Title: TG 14:0_32:3

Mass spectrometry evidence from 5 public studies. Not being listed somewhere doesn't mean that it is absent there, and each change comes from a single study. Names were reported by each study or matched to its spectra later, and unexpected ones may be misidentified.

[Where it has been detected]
- blood plasma (Homo sapiens): 3 studies
- blood serum (Homo sapiens): 1 study
- liver (Mus musculus): 1 study

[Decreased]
- liver of adult male mice | chronic 10% CCl4 vs olive oil control | 2.7-fold (n=6)